# JEQ12_012498 (Major vault protein) in Ovis aries [A0A835ZMR8]

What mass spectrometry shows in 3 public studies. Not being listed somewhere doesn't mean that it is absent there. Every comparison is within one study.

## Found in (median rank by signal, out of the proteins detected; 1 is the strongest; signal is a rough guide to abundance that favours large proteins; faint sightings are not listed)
- lymphatic muscle cells | #120 of 770 (1 study)
- liver | #2300 of 4800 (1 study)

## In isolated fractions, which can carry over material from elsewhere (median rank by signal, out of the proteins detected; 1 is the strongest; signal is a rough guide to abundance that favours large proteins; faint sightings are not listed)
- amniotic epithelial cells, microvesicle-depleted culture medium | #440 of 2100 (1 study)
- amniotic epithelial cells, culture medium | #500 of 2400 (1 study)